PF3D7_1320700, Uncharacterized protein, Plasmodium falciparum [Q8IEA7]

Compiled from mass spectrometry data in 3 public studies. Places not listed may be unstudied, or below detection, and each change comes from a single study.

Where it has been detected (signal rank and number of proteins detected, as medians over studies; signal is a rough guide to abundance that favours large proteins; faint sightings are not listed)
  gametocytes  rank 2500 of 4300 (1 study)
  cultured cells  rank 2400 of 3700 (1 study)

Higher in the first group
  DPL deletion vs wild type, day 9, in Plasmodium falciparum IGP2 gametocytes in cultured human red blood cells: 1.5× (n=4)

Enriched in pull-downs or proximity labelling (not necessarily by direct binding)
  PhIL1-BirA-GFP with biotin vs wild-type 3D7 with biotin, in streptavidin pull-downs from Plasmodium falciparum PfPhIL1-BirA-GFP blood-stage parasites vs streptavidin pull-downs from Plasmodium falciparum 3D7 blood-stage parasites: 4.7× (n=2)